PF3D7_1336000 – Uncharacterized protein in Plasmodium falciparum

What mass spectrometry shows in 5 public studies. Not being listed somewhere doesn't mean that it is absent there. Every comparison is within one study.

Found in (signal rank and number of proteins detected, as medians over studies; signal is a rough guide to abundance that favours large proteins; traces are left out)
- gametocytes; no. 1800 of 4300 (1 study)
- cultured cells (Plasmodium falciparum with Homo sapiens); no. 1700 of 2500 (1 study)
- cultured cells; no. 2400 of 3800 (2 studies, 2200 to 2600)
- asexual blood stage (Plasmodium falciparum with Homo sapiens); no. 4100 of 5900 (1 study)

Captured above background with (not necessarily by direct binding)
- streptavidin pull-downs from Plasmodium falciparum 3D7 blood-stage parasites expressing 2xFKBP-PfVAP and FRB-miniTurbo | rapalog-induced miniTurbo recruitment to PfVAP vs no rapalog | 4.6-fold (n=3)